**Tank, TRAF family member-associated NF-kappa-B activator, Mus musculus [P70347]**

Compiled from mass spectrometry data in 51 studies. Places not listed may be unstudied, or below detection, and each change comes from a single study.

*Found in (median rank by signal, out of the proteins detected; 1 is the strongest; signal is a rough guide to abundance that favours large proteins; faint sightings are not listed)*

* E0771 cells: no. 3100 of 6000 (1 study)
* immortalized bone marrow-derived macrophages: no. 2700 of 4400 (1 study)
* RAW264.7 cells: no. 2900 of 4900 (1 study)
* osteoclasts: no. 2400 of 3500 (1 study)
* spleen: no. 3600 of 7300 (2 studies, 3000 to 4200)
* pancreas: no. 3900 of 7400 (2 studies, 3800 to 4000)
* B cells: no. 3800 of 6800 (2 studies, 3700 to 3900)
* BV-2 cells: no. 3900 of 7100 (2 studies, 2600 to 5200)
* small cell lung cancer cells: no. 3600 of 5700 (1 study)
* Th2 cells: no. 4100 of 7200 (1 study)
* bone marrow-derived macrophages: no. 4100 of 7100 (4 studies, 3800 to 4700)
* fibroblasts: no. 4500 of 7900 (1 study)
* CD8+ T cells: no. 4400 of 7800 (2 studies, 3700 to 5200)
* lymph node T cells: no. 4300 of 7000 (1 study)
* activated B cells: no. 4600 of 7800 (2 studies, 4000 to 5100)
* liver: no. 4600 of 7500 (2 studies, 2400 to 6800)
* embryonic fibroblasts: no. 4700 of 7300 (4 studies, 4600 to 5900)
* CD4+ T cells: no. 4600 of 7100 (5 studies, 3300 to 5000)
* hepatoma cells: no. 5500 of 8600 (1 study)
* IMG microglial cells: no. 5500 of 8300 (1 study)
* Hepa 1-6 cells: no. 5400 of 7800 (1 study)
* brain: no. 7300 of 11000 (1 study)

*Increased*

* Compound 27 Elovl1 inhibitor (7 days) vs vehicle [membrane fraction of bone marrow cells from INR leukemic mice co-cultured with bone marrow endothelial cells]: 1.6× (n=3)
* Usp30 knockout vs wild type, IL-2 maintained [in vitro activated cytotoxic T lymphocytes from mouse, maintained in IL-2]: 1.7× (n=4)
* LPS (24 h) vs untreated, in wild type cells [immortalized adult-derived mouse microglial (IMG) cells]: 2.3× (n=3)
* LPS (24 h) vs untreated, in Kdm5b knockout cells [immortalized adult-derived mouse microglial (IMG) cells]: 1.5× (n=3)
* wild-type Citrobacter rodentium infection vs uninfected [intestinal epithelial cells isolated from the colon of mice]: 1.4× (n=2)
* LPS (100 ng/ml, 24 h) vs untrained [macrophages differentiated in culture from mouse Hoxb8 progenitors with M-CSF]: 1.9× (n=4)
* poly(I:C) (10 µg/ml, 24 h) vs untrained [macrophages differentiated in culture from mouse Hoxb8 progenitors with M-CSF]: 2.4× (n=4)
* CpG vs mock [MutuDC dendritic cell line from mouse]: quantified only in CpG (n=3)

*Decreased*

* LPS + IL-4 stimulation vs naive [primary B cells from mouse lymph nodes, activated in culture]: 2.7× (n=3)
* LPS and IL-4 (24 h) vs naive [CD19+ B cells sorted from lymph nodes of adult C57BL/6 mice]: 1.6× (n=3)
* anti-IgM + anti-CD40 (40 h) vs naive [B cells purified from lymph nodes of adult C57BL/6 mice]: 1.6× (n=3)
* anti-IgM + anti-CD40 + IL-4 (40 h) vs naive [B cells purified from lymph nodes of adult C57BL/6 mice]: 1.6× (n=3)
* anti-IgM + IL-4 (40 h) vs naive [B cells purified from lymph nodes of adult C57BL/6 mice]: 2.5× (n=3)
* DSS colitis day 80 vs healthy [decellularized extracellular matrix of colon from mice]: 3.5× (n=5)
* wild-type C. rodentium-attached cells (6 dpi) vs uninfected [EpCAM+ colonic epithelial cells sorted from distal colon of C57BL/6 mice]: 1.7× (n=3)
* CRM12 C. rodentium-attached cells (6 dpi) vs uninfected [EpCAM+ colonic epithelial cells sorted from distal colon of C57BL/6 mice]: 1.7× (n=3)
* cerulein-induced acute pancreatitis vs sham [pancreas of mice]: 1.5× (n=6)
* IFN-γ and LPS (24 h) vs untreated [mouse RAW264.7 macrophage cell line]: 2.7× (n=3, technical repeats)

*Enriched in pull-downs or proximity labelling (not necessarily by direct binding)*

* astrocyte TurboID pull-down vs tdTomato control pull-down, both LPS-injected [streptavidin pull-downs of biotinylated proteins from cortex of adult mice with astrocyte-specific AAV expression]: quantified only in TurboID LPS (n=3)
* TBK1 pull-down vs GFP alone [affinity pull-downs from cultured mouse cells]: quantified only in TBK1 bait (n=8)
* Homer1 intrabody-TurboID vs control TurboID [biotinylated proteins captured from hippocampal CA1 pyramidal neurons of mice]: 5.4× (n=4)
* IL-17 stimulation (15 min) vs post-lysis control [IL-17 receptor complex pull-downs from mouse ST2 cells]: quantified only in IL-17 stimulated (n=5)
* SF-IL-17A stimulation of cells (15 min) vs SF-IL-17A added after lysis [SF-IL-17A tandem affinity pull-downs from mouse ST2 stromal cells]: quantified only in IL-17A stimulated (n=13)

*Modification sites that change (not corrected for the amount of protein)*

* S258 and/or S261 phosphorylation (P70347): JAK2 V617F vs wild-type JAK2, both untreated [mouse Ba/F3 pro-B cells expressing JAK2]: quantified only in V617F untreated (n=4)
* S380 phosphorylation (P70347): insulin (100 nM, 10 min) vs no insulin, in TNF-treated cells [mouse 3T3-L1 adipocytes differentiated in culture]: 3.4× higher (n=4)
* S380 phosphorylation (P70347): chronic insulin vs untreated, both insulin-stimulated [mouse 3T3-L1 adipocytes differentiated in culture]: 3.5× lower (n=4)
* T293 phosphorylation (P70347): insulin (100 nM, 10 min) vs no insulin, in control cells [mouse 3T3-L1 adipocytes differentiated in culture]: 2.9× higher (n=6)
* T293 phosphorylation (P70347): insulin (100 nM, 10 min) vs no insulin, in MPQ-treated cells [mouse 3T3-L1 adipocytes differentiated in culture]: 3.5× higher (n=4)
* T293 phosphorylation (P70347): chronic insulin vs untreated, both insulin-stimulated [mouse 3T3-L1 adipocytes differentiated in culture]: 1.9× lower (n=4)